Title: Protein levels in mouse embryonic stem cells sorted in G2/M versus G1 phase

Asynchronously growing mouse E14 embryonic stem cells were fixed, immunostained for cell cycle phase markers and sorted by flow cytometry into G1, S and G2/M populations before proteomic analysis, so no synchronizing drugs were used. Embryonic stem cells divide rapidly, with a short G1 phase, and are thought to show weaker periodic protein expression than somatic cells. This comparison sets cells in G2 or mitosis against cells in G1.

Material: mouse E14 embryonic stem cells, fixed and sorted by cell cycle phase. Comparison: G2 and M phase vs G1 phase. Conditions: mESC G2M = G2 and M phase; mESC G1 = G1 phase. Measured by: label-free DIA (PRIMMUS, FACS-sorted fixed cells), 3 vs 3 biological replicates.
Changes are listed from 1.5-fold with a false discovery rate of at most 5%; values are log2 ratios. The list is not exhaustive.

Of 6313 proteins tested, 11 were higher and none lower in “mESC G2M” than in “mESC G1”.

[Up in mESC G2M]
Gmnn, Geminin — +3.0, 3/3 agree
Cdc20, Cell division cycle protein 20 homolog — +2.5, 3/3 agree
Rrm2, Ribonucleoside-diphosphate reductase subunit M2 — +2.5, 3/3 agree
Hmmr, Hyaluronan mediated motility receptor — +1.8, 3/3 agree
Aurka, Aurora kinase A — +1.8, 3/3 agree
Espl1, Separin — +1.7, 3/3 agree
Gtse1, G2 and S phase-expressed protein 1 — +1.7, 3/3 agree
Bub1b, Mitotic checkpoint serine/threonine-protein kinase BUB1 beta — +1.5, 3/3 agree
Spdl1, Protein Spindly — +1.5, 3/3 agree
Cenpe, Centromere-associated protein E — +1.4, 3/3 agree
Plk1, Serine/threonine-protein kinase PLK1 — +1.3, 3/3 agree

The proteins higher in G2/M are textbook mitotic regulators: Cdc20, Aurora A, Plk1, separase, the checkpoint kinase BubR1, Spindly and CENP-E. Geminin, which blocks re-licensing of replication origins after S phase, shows the largest rise, and Rrm2, which supplies deoxynucleotides for DNA synthesis, is also higher. Many of these are targets of the anaphase-promoting complex, which destroys them as cells exit mitosis and enter G1.